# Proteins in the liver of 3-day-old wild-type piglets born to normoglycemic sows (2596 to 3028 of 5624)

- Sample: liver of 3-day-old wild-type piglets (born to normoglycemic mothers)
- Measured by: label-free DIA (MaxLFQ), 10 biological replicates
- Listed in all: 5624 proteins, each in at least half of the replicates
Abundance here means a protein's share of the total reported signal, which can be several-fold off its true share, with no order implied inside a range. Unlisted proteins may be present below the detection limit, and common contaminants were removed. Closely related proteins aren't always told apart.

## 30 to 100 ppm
gene	protein_id	description
AADAT	A0A286ZIR9	Aminoadipate aminotransferase
AAMP	F1SRY9	Angio associated migratory cell protein
AARS2	F1RQT7	Alanine--tRNA ligase
AASDHPPT	F1SV35	4'-phosphopantetheinyl transferase
ABCB4	A0A287AZ48	Uncharacterized protein
ABCB7	A0A286ZXE4	ATP binding cassette subfamily B member 7
ABCC3	A0A5G2R2F8	ABC-type glutathione-S-conjugate transporter
ABCF2	A0A287BBT8	Uncharacterized protein
ABCF3	I3LB03	ATP binding cassette subfamily F member 3
ACOT8	I3LA89	Acyl-CoA thioesterase 8
ACP6	F1SDC2	Acid phosphatase 6, lysophosphatidic
ACYP1	P24540	Acylphosphatase-1
ACYP2	P00819	Acylphosphatase-2
ADA	A0A5G2QU98	Adenosine aminohydrolase
ADD3	A0A287AQ41	Adducin 3
ADNP	A5GHK7	Activity dependent neuroprotector homeobox
ADSS2	A4Z6H1	Adenylosuccinate synthetase isozyme 2
AFM	F1RUM1	Afamin
AGO2	A0A286ZQ43	Protein argonaute-2
AKAP1	A0A287BLS6	A-kinase anchoring protein 1
AKT1S1	F1RHU2	AKT1 substrate 1
AKT2	A0A287AQP0	Non-specific serine/threonine protein kinase
ALG12	F1RXR3	Mannosyltransferase
ALG9	A0A5G2QDU2	Mannosyltransferase
AP3M1	A0A287AM27	AP-3 complex subunit mu-1
APPL1	B5LX40	Adaptor protein phosphotyrosine interaction PH domain and leucine zipper containing 1
ARF5	A0A5G2QS08	ADP ribosylation factor 5
ARHGEF1	A0A286ZMZ3	Rho guanine nucleotide exchange factor 1
ARHGEF12	A0A287AV56	Rho guanine nucleotide exchange factor 12
ARID3A	F1S6T2	AT-rich interaction domain 3A
ARL2	A0A287B226	ADP ribosylation factor like GTPase 2
ARMC1	F1RTB0	Armadillo repeat-containing protein 1
ARMC10	A0A5G2QH02	Armadillo repeat containing 10
ARMCX3	A0A287BGW5	Armadillo repeat-containing X-linked protein 3
ARMT1	F1S7W3	Sugar phosphate phosphatase
ASPN	F1SUE4	Asporin
ATF2	A0A287BMH5	Cyclic AMP-dependent transcription factor ATF-2
ATG3	A0A5G2R0S2	Autophagy related 3
ATL2	A0A286ZMD2	Atlastin GTPase 2
ATP6AP1	K9IWA3	ATPase H+ transporting accessory protein 1
ATP6V1C1	A0A287AXI2	V-type proton ATPase subunit C
ATXN10	A0A287BEG1	Ataxin-10
BABAM1	A0A286ZQV9	BRISC and BRCA1-A complex member 1
BAG4	A0A287AP23	BAG cochaperone 4
BCKDK	A0A5G2QFT3	Protein-serine/threonine kinase
BCS1L	A0A287AKM3	BCS1-like protein
C17H20orf27	A0A287AJN3	Chromosome 17 C20orf27 homolog
C1QB	A0A5G2QLJ8	Complement C1q B chain
C4H8orf82	F1RSQ0	Chromosome 4 C8orf82 homolog
C5	P01032	Complement C5a anaphylatoxin
CAB39	F1SMX5	Calcium-binding protein 39
CASP10	A0A286ZWN2	Caspase 10
CCDC22	A0A5G2RD19	Coiled-coil domain-containing protein 22
CCDC51	A0A287BH66	Coiled-coil domain containing 51
CCDC9	A0A287ABU0	Coiled-coil domain containing 9
CCL16	A0A287BRD6	C-C motif chemokine
CD44	A0A5G2QN76	CD44 antigen
CD9	Q8WMQ3	CD9 antigen
CD93	F1SAT8	Complement component C1q receptor
CDC42BPB	A0A287AEG0	Non-specific serine/threonine protein kinase
CDC42EP1	A0A480P3R5	CDC42 effector protein 1
CDC42EP4	F1RV35	CDC42 effector protein 4
CDH17	A0A286ZU93	Cadherin-17
CDK4	P79432	Cyclin-dependent kinase 4
CDK9	A0A5K1VI64	Cyclin dependent kinase 9
CERT1	I3LGX5	Ceramide transfer protein
CFDP1	A0A287BBX9	Craniofacial development protein 1
CHERP	A0A480LG56	Calcium homeostasis endoplasmic reticulum protein
CHP1	A0A287BF35	Calcineurin like EF-hand protein 1
CKAP5	A0A287A4R9	Cytoskeleton associated protein 5
CLEC4F	I3LF35	C-type lectin domain family 4 member F
CLMN	F1SAR7	Calmin
CNN2	Q08094	Calponin-2
CNOT3	A0A287AE28	CCR4-NOT transcription complex subunit 3
CNPY4	A0A287BQG2	Canopy FGF signaling regulator 4
COA7	I3LRZ7	Cytochrome c oxidase assembly factor 7 (putative)
COG1	A0A286ZIG9	Conserved oligomeric Golgi complex subunit 1
COG5	A0A286ZXJ1	Conserved oligomeric Golgi complex subunit 5
COL5A1	F1S021	Collagen type V alpha 1 chain
COL5A3	F1S3G7	Collagen type V alpha 3 chain
COLGALT1	A0A287AXP9	Glycosyltransferase 25 domain containing 1
COMMD2	F1SJN9	COMM domain containing 2
COMMD9	A0A5G2QQT4	COMM domain containing 9
COPZ2	A0A481CG38	Coatomer subunit zeta
COX20	A0A287A189	Cytochrome c oxidase assembly protein COX20, mitochondrial
CPNE1	I3LLW0	Uncharacterized protein
CSTF1	A5GFW3	Cleavage stimulation factor 50 kDa subunit
CSTF2	F1S1L9	Cleavage stimulation factor subunit 2
CTNNBL1	A0A287BQI0	Catenin beta like 1
CTPS2	A0A480TY64	CTP synthase
CUL1	A0A286ZMM6	Cullin 1
CUL2	A0A5G2R828	Cullin 2
CUL3	A0A287A2J9	Cullin 3
CUTC	A0A286ZTX1	Copper homeostasis protein cutC homolog
DCN	Q9XSD9	Decorin
DDX23	F1SPN4	RNA helicase
DDX39A	A0A287BN69	RNA helicase
DHRS3	A0A5G2QWF2	Dehydrogenase/reductase 3
DHX29	I3LQ47	ATP-dependent RNA helicase DHX29
DIAPH1	A0A5G2QRI9	Diaphanous related formin 1
DIS3	A0A5G2QQU7	DIS3 homolog, exosome endoribonuclease and 3'-5' exoribonuclease
DIS3L2	A0A481B3I1	DIS3-like exonuclease 2
DMTN	A0A480QHR7	Dematin actin binding protein
DNAJB4	F1S9T0	DnaJ heat shock protein family (Hsp40) member B4
DNAJC10	A0A287A001	DnaJ homolog subfamily C member 10
DNAJC13	A0A5G2QLH8	J domain-containing protein
DNAJC2	A0A5G2QWE3	DnaJ homolog subfamily C member 2
DNAJC8	A0A286ZJL8	DnaJ heat shock protein family (Hsp40) member C8
DNM3	A0A287AF42	Dynamin GTPase
DPY19L1	A0A480QR74	Dpy-19 like C-mannosyltransferase 1
DTD2	I3LU71	D-aminoacyl-tRNA deacylase
DYNLT1	B8Y650	Dynein light chain Tctex-type 1
DYSF	A0A5G2QZY1	Dysferlin
ECPAS	A0A287ARA7	Ecm29 proteasome adaptor and scaffold
EEFSEC	I3LKQ5	Eukaryotic elongation factor, selenocysteine-tRNA specific
EHD2	I3LD72	EH domain containing 2
EHD4	I3LDA5	EH domain containing 4
EIF2B1	A0A286ZJA8	Translation initiation factor eIF-2B subunit alpha
ELP4	F1SGP7	Elongator complex protein 4
ELP5	I3LVM1	Elongator complex protein 5
EMB	A0A5G2QVG4	Embigin
EMC7	A0A287BHS7	ER membrane protein complex subunit 7
EMC8	A0A5G2R2S6	ER membrane protein complex subunit 8
ENPEP	Q95334	Glutamyl aminopeptidase
ENPP1	A0A287AT99	Ectonucleotide pyrophosphatase/phosphodiesterase 1
ERBIN	A0A286ZYU9	Erbin isoform X1
ERG28	A0A287AND2	Ergosterol biosynthesis 28 homolog
ERGIC3	A0A287A0W6	ERGIC and golgi 3
ESYT2	A0A287BCJ5	Extended synaptotagmin 2
EVL	A0A287BM03	Ena/VASP-like protein
EXOC2	A0A287AU70	Exocyst complex component 2
EXOC8	A0A287AA07	Exocyst complex component 8
EXOSC6	F1S435	Exosome component 6
FABP5	F6PVY0	Fatty acid binding protein 5
FAM107B	A0A287B8I3	Protein FAM107B isoform c
FAM114A2	F1RQC1	Family with sequence similarity 114 member A2
FAM8A1	A0A5G2R5F5	Family with sequence similarity 8 member A1
FARP1	A0A5G2QWT1	FERM, ARH/RhoGEF and pleckstrin domain protein 1
FDFT1	A0A286ZNE7	Squalene synthase
FERMT3	A0A287BS42	Fermitin family member 3
FHL1	A0A287AAL6	Four and a half LIM domains 1
FHL3	F1SV39	Four and a half LIM domains 3
FLAD1	A0A286ZN22	FAD synthase
FLNC	A0A286ZRX8	Filamin C
FN3K	F1S006	Protein-ribulosamine 3-kinase
FN3KRP	F1RZZ3	Protein-ribulosamine 3-kinase
FNTB	F1SA56	Protein farnesyltransferase subunit beta
FOCAD	A0A287ACN7	Focadhesin
FUCA2	A0A5G2R599	Alpha-L-fucosidase
GBF1	F1S8S9	Golgi brefeldin A resistant guanine nucleotide exchange factor 1
GGT1	P20735	Glutathione hydrolase 1 proenzyme
GLS	A0A287BFF4	Glutaminase
GLS2	F1SLB4	Glutaminase
GMFG	A0A5G2RDQ8	Glia maturation factor gamma
GNAI1	A0A5G2QM73	G protein subunit alpha i1
GNL1	A0A5G2QV73	G domain-containing protein
GNPDA2	F1S3T0	Glucosamine-6-phosphate isomerase
GPC3	K7GQ93	Glypican-3
GRSF1	F1RUP2	G-rich RNA sequence binding factor 1
GSPT2	F1RUJ9	G1 to S phase transition 2
H1-0	A0A287BQW3	Histone H1.0
HAX1	A0A5G2QFL7	HCLS1-associated protein X-1
HCCS	A0A287BLS9	Holocytochrome c-type synthase
HDGFL2	F1S7K5	HDGF like 2
HIP1R	F1REX8	Huntingtin interacting protein 1 related
HNMT	A0A287AA45	Histamine N-methyltransferase
HSPA14	A0A5G2R1Z5	Heat shock 70 kDa protein 14
HTATSF1	I3LC46	HIV-1 Tat specific factor 1
ICAM1	A0A5G2Q6W7	Intercellular adhesion molecule 1
ILKAP	A0A287A4T3	ILK associated serine/threonine phosphatase
IPO9	A0A287AKZ8	Importin 9
IRAK4	F6Q7E6	Interleukin-1 receptor-associated kinase 4
IRF2BP2	A0A287AKG8	Interferon regulatory factor 2 binding protein 2
ITGA1	A0A5G2R836	Integrin subunit alpha 1
ITGA9	F1RRC1	Integrin alpha-9
ITIH3	A0A287AP73	Inter-alpha-trypsin inhibitor heavy chain 3
JPT1	F1RVX2	Jupiter microtubule associated homolog 1
KIAA1217	A0A287ARQ2	KIAA1217
KIF13B	F1RJP9	Kinesin-like protein
KLKB1	F1RZN7	Kallikrein B1
KMO	Q9MZS9	Kynurenine 3-monooxygenase
KNG1	A0A5G2QZH2	Kininogen 1
KPNA6	A0A287AEI6	Importin subunit alpha
L2HGDH	A0A286ZQZ4	L-2-hydroxyglutarate dehydrogenase
L3HYPDH	A0A286ZTS1	Trans-3-hydroxy-L-proline dehydratase
LBR	M3VH35	3-beta-hydroxysterol Delta (14)-reductase
LCLAT1	A0A286ZLY2	Lysocardiolipin acyltransferase 1
LOC100158011	A0A5G2QN91	BPTI/Kunitz inhibitor domain-containing protein
LOC100517166	A0A480ZG93	Transmembrane protein 14C
LOC100526209	F1S3K5	Ribonucleoprotein PTB-binding 1
LOC100624149	A0A287APW7	Protein-synthesizing GTPase
LOC110257712	A0A286ZV11	DUF4939 domain-containing protein
LOC110259265	A0A287BIA5	Uncharacterized protein
LOC110259328	A0A287BRK6	Phylloquinone omega-hydroxylase CYP4F2-like
LRBA	A0A287A3N7	LPS responsive beige-like anchor protein
LRRC40	F1S833	Uncharacterized protein
LRRFIP2	A0A286ZZZ5	LRR binding FLII interacting protein 2
LSM14A	R4JU57	LSM14A mRNA processing body assembly factor
LUC7L3	A0A287ACS0	LUC7 like 3 pre-mRNA splicing factor
LYN	F1RT53	Tyrosine-protein kinase
LZIC	A0A287A837	Leucine zipper and CTNNBIP1 domain-containing protein
MAGED1	Q6ITT4	Melanoma-associated antigen D1
MAP2K4	A0A5G2QZR5	Mitogen-activated protein kinase kinase 4
MAP7D1	F1SV46	MAP7 domain containing 1
MAPK9	A0A5G2QG50	Stress-activated protein kinase JNK
MAVS	A0A5K1V3V4	Mitochondrial antiviral signaling protein
MB21D2	F1SFH0	Mab-21 domain containing 2
MCRIP2	F1RGT4	Uncharacterized protein
MECP2	F1RZT9	Methyl-CpG binding protein 2
METTL1	I3LDM2	tRNA (guanine-N(7)-)-methyltransferase
MPO	F1RRP1	Myeloperoxidase
MRPL13	A0A5G2QCM3	Mitochondrial ribosomal protein L13
MRPL17	F1RMQ4	39S ribosomal protein L17, mitochondrial
MRPL18	A0A0R4J8D5	39S ribosomal protein L18, mitochondrial isoform 1
MRPL3	A0A140UHW4	Large ribosomal subunit protein uL3m
MRPL30	A0A5G2QUN8	39S ribosomal protein L30, mitochondrial
MRPL40	A0A286ZP98	Mitochondrial ribosomal protein L40
MRPL49	A0A287A0K2	39S ribosomal protein L49, mitochondrial
MRPL54	I3LN63	Mitochondrial ribosomal protein L54
MRPS16	A0A480JTD7	28S ribosomal protein S16, mitochondrial
MRPS2	F1S001	Mitochondrial ribosomal protein S2
MRTO4	A0A287A384	Ribosome assembly factor mrt4
MS4A4A	F1RIC6	Uncharacterized protein
MSH2	F1SQH4	DNA mismatch repair protein
MSH4	A0A287BJ15	Geranylgeranyl transferase type-2 subunit beta
MST1	F1SPS6	Hepatocyte growth factor-like protein
MT-ND4	O79881	NADH-ubiquinone oxidoreductase chain 4
NAA25	A0A286ZT74	N-alpha-acetyltransferase 25, NatB auxiliary subunit
NAAA	A0A286ZTK5	Ceramidase
NAGS	F1S1J0	N-acetylglutamate synthase
NDUFA11	I3LGM4	Complex I-B14.7
NEK9	F1S2Q4	NIMA related kinase 9
NENF	A0A287B654	Neudesin neurotrophic factor
NFKB1	A0A287AVR3	Nuclear factor NF-kappa-B p105 subunit
NFS1	B6UV57	Cysteine desulfurase, mitochondrial
NFYC	A0A286ZI30	Nuclear transcription factor Y subunit gamma
NHLRC3	A0A287A1H7	NHL repeat containing 3
NIFK	F1RXX7	Nucleolar protein interacting with the FHA domain of MKI67
NMRK1	A0A287AKL1	Nicotinamide riboside kinase 1
NRAS	Q2MJK3	GTPase NRas
NTAN1	Q28955	Protein N-terminal asparagine amidohydrolase
NUFIP2	A0A287BDA1	Nuclear FMR1 interacting protein 2
NUP133	A0A287AEM6	Nucleoporin 133
NUP155	A0A286ZQ50	Nucleoporin 155
NUP160	F1SIF8	Nucleoporin 160
NUP35	A0A480QBL1	Nucleoporin NUP53
NUP37	A0A287BL76	Nucleoporin 37
NUP88	A0A287A9U8	Nucleoporin 88
OAS2	A0A286ZK05	2'-5' oligoadenylate synthase
ODR4	A0A480EIY3	Protein odr-4 homolog
OGFR	A0A287AST1	Opioid growth factor receptor
OGT	Q27HV0	UDP-N-acetylglucosamine--peptide N-acetylglucosaminyltransferase 110 kDa subunit
OXCT1	Q29551	Succinyl-CoA:3-ketoacid coenzyme A transferase 1, mitochondrial
OXSM	F1RS43	3-oxoacyl-[acyl-carrier-protein] synthase, mitochondrial
P2RX4	A0A286ZYA9	P2X purinoceptor
PALM2AKAP2	A0A286ZTZ2	AKAP2_C domain-containing protein
PALMD	Q2MJV9	Palmdelphin
PALS2	A0A287A2S2	MAGUK p55 subfamily member 6 isoform X1
PARS2	A0A287BDI0	Prolyl-tRNA synthetase
PCOLCE	I3LEE6	Procollagen C-endopeptidase enhancer
PDS5A	A0A287BMZ8	PDS5 cohesin associated factor A
PDXP	A0A287AZ54	Pyridoxal phosphatase
PFDN4	A5GHK3	Prefoldin subunit 4
PGPEP1	A0A5G2R7L9	Pyroglutamyl-peptidase I
PHKA2	A0A286ZQP9	Phosphorylase b kinase regulatory subunit
PHKG2	F1RG75	Phosphorylase kinase
PIN1	I3LLH5	Peptidyl-prolyl cis-trans isomerase
PIP4K2A	O13010	Phosphatidylinositol 5-phosphate 4-kinase type-2 alpha
PIP4K2B	A0A286ZQ65	Phosphatidylinositol-5-phosphate 4-kinase type 2 beta
PLIN5	A0A5G2QEF4	Perilipin 5
PLOD1	A0A480M584	Procollagen-lysine 5-dioxygenase
PLP1	Q712P7	Myelin proteolipid protein
PM20D2	F1S0E1	Peptidase M20 domain containing 2
POLR2E	A0A287BMD4	DNA-directed RNA polymerase II subunit E
PON1	A0A287AWR7	Paraoxonase
PPM1F	F1RL04	Protein phosphatase, Mg2+/Mn2+ dependent 1F
PPP1CC	A0A287A6R4	Serine/threonine-protein phosphatase
PPP4R3A	A0A286ZXV3	Protein phosphatase 4 regulatory subunit 3A
PRKACA	P36887	cAMP-dependent protein kinase catalytic subunit alpha
PROS1	A0A5G2R7T8	Vitamin K-dependent protein S
PRPF4	I3LDL8	Pre-mRNA processing factor 4
PRPF6	A0A286ZT56	PRP6 homolog
PRPSAP1	F1RWP0	Phosphoribosyl pyrophosphate synthetase associated protein 1
PRRC2C	A0A287AZP9	Proline rich coiled-coil 2C
PSIP1	A0A287BE52	PC4 and SFRS1 interacting protein 1
PSMB8	Q29576	Proteasome subunit beta type-8
PSMG2	A0A286ZXX4	Proteasome assembly chaperone 2
PSMG3	F1RIW5	Proteasome assembly chaperone 3
PTPN23	A0A287AFP0	Protein tyrosine phosphatase non-receptor type 23
PTPRF	A0A286ZIH1	Protein-tyrosine-phosphatase
PURB	A0A287A4H2	Purine rich element binding protein B
PWP1	F1SPR8	PWP1 homolog, endonuclein
PXDN	I3LDA4	Peroxidase
PYM1	A0A286ZPX7	PYM homolog 1, exon junction complex associated factor
RAB3GAP1	F1S0D4	Rab3 GTPase-activating protein catalytic subunit
RAB3GAP2	A0A287B4A4	RAB3 GTPase activating non-catalytic protein subunit 2
RAB43	A0A286ZPT3	RAB43, member RAS oncogene family
RABEP2	A0A287AR53	Rab GTPase-binding effector protein 2
RABEPK	A0A287BR94	Rab9 effector protein with kelch motifs
RAE1	A5GFN6	mRNA export factor
RALA	I3LAJ6	Small monomeric GTPase
RANGRF	A0A287AY47	RAN guanine nucleotide release factor
RBM10	K7GNC8	RNA binding motif protein 10
RBM15	A0A287BND7	Putative RNA-binding protein 15 isoform 2
RBM3	I3L5X7	RRM domain-containing protein
RCSD1	A0A286ZSH0	RCSD domain containing 1
RETREG3	A0A287BPH4	Reticulophagy regulator 3
RFC2	A0A287BRT6	Replication factor C subunit 2
RHEB	A0A287A6X6	Uncharacterized protein
RHOB	Q06AT8	RHOB
RIC8A	F1RGD0	RIC8 guanine nucleotide exchange factor A
RIGI	Q9GLV6	Antiviral innate immune response receptor RIG-I
RNF7	I3LR41	Ring finger protein 7
RTN4IP1	A0A5K1VV69	Reticulon 4 interacting protein 1
RXRA	A0A286ZXP4	Retinoid X receptor alpha
S100A2	K7GQ95	S100 calcium binding protein A2
SART1	F1RU31	Spliceosome associated factor 1, recruiter of U4/U6.U5 tri-snRNP
SCYL1	A0A286ZZ23	Protein kinase domain-containing protein
SEC24B	A0A287B3X9	Protein transport protein Sec24B isoform b
SELENOH	A0A287AF08	Uncharacterized protein
SELENOS	F1SR90	Selenoprotein S
SEPTIN4	A0A173G6G4	Septin
SH3GLB1	A0A287BFG6	Endophilin-B1
SIAE	F1S7B2	Sialate O-acetylesterase isoform 1
SIRT3	A0A5G2QT49	NAD-dependent protein deacetylase
SLC1A5	F1RM08	Amino acid transporter
SLC25A44	F1RLQ4	Solute carrier family 25 member 44
SLC27A4	A0A287BMB3	Solute carrier family 27 member 4
SLC33A1	I3LE25	Acetyl-coenzyme A transporter 1
SLC40A1	I3LGJ3	Solute carrier family 40 protein
SLK	A0A287APG0	Non-specific serine/threonine protein kinase
SMAP2	B2DCZ7	Small ArfGAP2
SMARCC2	A0A286ZQW3	SWI/SNF related, matrix associated, actin dependent regulator of chromatin subfamily c member 2
SMC4	A0A286ZQU7	Structural maintenance of chromosomes protein
SMOC1	A0A5G2R8Y5	SPARC related modular calcium binding 1
SMPD2	F1RSY4	Sphingomyelin phosphodiesterase 2
SNAP29	F1RKY1	Synaptosome associated protein 29
SNX4	A0A287AE29	Sorting nexin 4
SORBS3	F1RMA6	Sorbin and SH3 domain containing 3
SPATS2L	A0A286ZTZ9	Spermatogenesis associated serine rich 2 like
SPRYD7	F1RK24	SPRY domain-containing protein 7
SQSTM1	A0A286ZYR0	Sequestosome 1
SRC	A0A5G2QDX5	Tyrosine-protein kinase
STAM	A0A5G2RE13	Signal transducing adaptor molecule
STEAP4	F1CNZ4	Metalloreductase STEAP4
STON2	A0A286ZR30	Stonin-2
SUPT5H	A0A5G2QYQ2	Transcription elongation factor SPT5
SUPT6H	A0A287AYH6	Transcription elongation factor spt6
SYNGR2	A0A287ACY5	Synaptogyrin
SZRD1	A0A287AWQ5	SUZ domain-containing protein 1
TAF5	F1S845	TATA-box binding protein associated factor 5
TARBP1	F1RGW6	SpoU_methylase domain-containing protein
TARS2	A0A480WLU7	Threonyl-tRNA synthetase
TAX1BP3	F1RHE3	Tax1 binding protein 3
TBC1D10A	F1RFD6	TBC1 domain family member 10A
TBC1D15	A0A287ADD9	TBC1 domain family member 15
TCOF1	A0A5G2R479	Treacle ribosome biogenesis factor 1
THBS1	F1SS26	Thrombospondin 1
TIGAR	F1SKZ0	TP53 induced glycolysis regulatory phosphatase
TIMM21	A0A287BDA0	Mitochondrial import inner membrane translocase subunit Tim21
TLE1	A0A287AMQ0	TLE_N domain-containing protein
TMEM181	A0A5G2QCE6	Transmembrane protein 181
TMEM43	A0A5G2QRI0	Transmembrane protein 43
TMEM70	I3LPM1	Transmembrane protein 70
TMF1	F1SFP6	TATA element modulatory factor 1
TOM1	A0A287AII2	Target of myb1 membrane trafficking protein
TOP2B	F1RS45	DNA topoisomerase 2
TOR1A	A7YX22	Torsin
TOR1AIP2	A0A287AGQ8	Torsin 1A interacting protein 2
TRAPPC4	A0A286ZKY8	Trafficking protein particle complex subunit
TRIM16	A0A287A051	Tripartite motif containing 16
TRIM21	F1RHN8	Tripartite motif containing 21
TRIM26	O77666	Tripartite motif-containing protein 26
TRIP11	A0A287A2D7	Thyroid hormone receptor interactor 11
TRMT1	F1SD98	tRNA (guanine(26)-N(2))-dimethyltransferase
TSEN54	A0A287A2T3	tRNA splicing endonuclease subunit 54
TTC1	A0A287AVJ6	Tetratricopeptide repeat protein 1
TTC37	F1RNV8	Tetratricopeptide repeat protein 37 isoform X1
TXN2	A0A5G2QPU1	Thioredoxin 2
TXNDC9	F1STE6	Thioredoxin domain containing 9
TYMS	A0A287AFN2	Thymidylate synthase
U2SURP	A0A287BSM7	U2 snRNP associated SURP domain containing
UBA3	A0A5G2QVD2	NEDD8-activating enzyme E1 catalytic subunit
UBA6	A0A287AV00	Gonadotropin-releasing hormone receptor
UBE2H	A0A287AB80	Ubiquitin conjugating enzyme E2 H
UNC45B	A0A5G2QDP0	Protein unc-45 homolog B
UNK	F1RVY8	Unk zinc finger
USP39	I3LFS1	U4/U6.U5 tri-snRNP-associated protein 2
UTRN	A0A5G2QSI7	Uncharacterized protein
VAMP3	A0A287BEC7	Vesicle associated membrane protein 3
VMP1	A0A287A7R3	Vacuole membrane protein 1
VPS28	K7GM88	Vacuolar protein sorting-associated protein 28 homolog
VPS4A	A0A5G2RG39	Vesicle-fusing ATPase
WASHC1	A0A287BQQ1	WH2 domain-containing protein
WDR37	A0A286ZXF5	WD repeat domain 37
WDR6	F1SKI8	WD repeat domain 6
WFS1	A0A287BFZ3	Wolframin ER transmembrane glycoprotein
XRCC1	A0A286ZV44	X-ray repair cross complementing 1
XRCC6	A0A287BJK2	ATP-dependent DNA helicase 2 subunit 1
YBX3	A0A5G2QPK7	Y-box binding protein 3
YIPF3	A0A286ZU85	Protein YIPF3
YTHDF3	A0A287B6U9	YTH N6-methyladenosine RNA binding protein 3
ZC3H15	A0A5G2R3W6	Zinc finger CCCH domain-containing protein 15
ZC3H7B	A0A287AGX7	Zinc finger CCCH domain-containing protein 7B
ZCCHC8	F1REW6	TRAMP-like complex RNA-binding factor ZCCHC8
ZMPSTE24	A0A287AL47	CAAX prenyl protease
ZNF281	F1S5D4	Uncharacterized protein

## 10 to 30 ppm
gene_name	protein_id	name
ABLIM1	A0A287BMM8	Actin binding LIM protein 1
ATP6AP2	A0A287AJK1	ATPase H(+)-transporting lysosomal accessory protein 2
CCDC25	A0A286ZY28	Coiled-coil domain-containing protein 25
CCDC97	F1RH83	Coiled-coil domain containing 97
CD2BP2	A0A480SNH9	CD2 antigen cytoplasmic tail-binding protein 2
COG3	A0A286ZXR7	Component of oligomeric Golgi complex 3
FHL2	A0A287AH53	Four and a half LIM domains 2
GOSR2	A0A287BIC8	Uncharacterized protein
GPD2	A0A286ZKW5	Glycerol-3-phosphate dehydrogenase
MTM1	A0A286ZR95	Myotubularin
NEK6	A2BD05	Serine/threonine-protein kinase Nek6
NOXA1	A0A287AZB9	NADPH oxidase activator 1
NT5C3B	A0A286ZWM0	5'-nucleotidase
PANK4	A0A286ZVD4	4'-phosphopantetheine phosphatase
PDE2A	A0A287B1D3	Phosphodiesterase
PDGFRB	A0A5G2QYG4	Platelet-derived growth factor receptor beta
PSMB9	Q2PYM7	Proteasome subunit beta
QSOX1	F1S682	Sulfhydryl oxidase
RTCA	F1S564	RNA 3'-terminal phosphate cyclase
SCRIB	A0A287AZ68	Scribble planar cell polarity protein
TIA1	I3LRX5	TIA1 cytotoxic granule associated RNA binding protein
TSC22D4	F1RMY6	TSC22 domain family protein 4 isoform a
TUBG1	A0A480IMX3	Tubulin gamma chain
VASN	I3LS87	Vasorin
WDR5	A0A287BJ19	WD repeat domain 5
ZNF622	F1SRM2	Zinc finger protein 622